KRT79 (Keratin, type II cytoskeletal 79), Homo sapiens

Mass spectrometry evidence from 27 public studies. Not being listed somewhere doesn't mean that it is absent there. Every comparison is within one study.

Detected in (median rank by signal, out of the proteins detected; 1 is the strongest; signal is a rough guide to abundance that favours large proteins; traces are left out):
head and neck squamous cell carcinoma tumor	no. 17 of 9200 (1 study)
HGEK-16 gingival keratinocytes (Homo sapiens with Aggregatibacter actinomycetemcomitans)	no. 66 of 3300 (1 study)
HGEK-16 gingival keratinocytes (Homo sapiens with Aggregatibacter aphrophilus with Aggregatibacter actinomycetemcomitans)	no. 79 of 3300 (1 study)
ovary	no. 68 of 2300 (1 study)
HGEK-16 gingival keratinocytes (Homo sapiens with Aggregatibacter aphrophilus)	no. 92 of 3300 (1 study)
tonsil	no. 76 of 2200 (1 study)
HGEK-16 gingival keratinocytes	no. 94 of 3100 (1 study)
epidermis of skin equivalent	no. 110 of 3700 (1 study)
sweat	no. 62 of 920 (2 studies, 60 to 63)
thyroid	no. 110 of 2200 (1 study)
occipital cortex	no. 170 of 3800 (1 study)
adrenal gland	no. 170 of 3600 (1 study)
anus	no. 150 of 2600 (1 study)
endometrium	no. 200 of 4000 (1 study)
parietal cortex	no. 220 of 3700 (1 study)
temporal lobe	no. 250 of 3800 (1 study)
seminal vesicle	no. 190 of 1800 (1 study)
placenta	no. 240 of 2500 (1 study)
hair shaft	no. 120 of 440 (1 study)
melanoma	no. 440 of 6100 (2 studies, 430 to 440)
skin	no. 220 of 950 (9 studies, middle half 120 to 380)
SiHa cells	no. 280 of 1400 (1 study)
organotypic epidermis	no. 630 of 6700 (1 study)
dermis	no. 440 of 810 (1 study)
saliva	no. 570 of 1000 (1 study)
epidermis	no. 750 of 1400 (2 studies, 210 to 1300)
dental plaque (microbial community with Homo sapiens)	no. 1400 of 2500 (1 study)
stratum corneum	no. 1700 of 3500 (1 study)

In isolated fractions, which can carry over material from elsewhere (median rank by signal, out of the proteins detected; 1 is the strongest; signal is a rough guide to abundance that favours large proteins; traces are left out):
skin, soluble ECM extract	no. 190 of 700 (1 study)

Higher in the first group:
human induced pluripotent stem cells differentiated into keratinocytes in culture | day 17 of differentiation vs day 0 | 2.1× (n=5)
human induced pluripotent stem cells differentiated into keratinocytes in culture | passage 0 vs day 17 of differentiation | 2.9× (n=5)

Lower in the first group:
skin biopsies of human volunteers and psoriasis patients | psoriatic lesional skin vs healthy skin | 9.6× (n=5)